**5alpha-Androstane-3alpha,17beta-diol monosulfate**

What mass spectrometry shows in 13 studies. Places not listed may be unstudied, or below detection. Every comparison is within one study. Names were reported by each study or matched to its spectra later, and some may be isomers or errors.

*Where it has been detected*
- blood plasma (Homo sapiens)	9 studies
- blood serum (Homo sapiens)	2 studies
- feces (Homo sapiens)	2 studies
- feces (microbial community with Homo sapiens)	1 study

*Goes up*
- melioidosis vs culture-negative suspected infection [blood plasma of adult patients hospitalized with suspected infection and control participants]: 2.9-fold (n=22)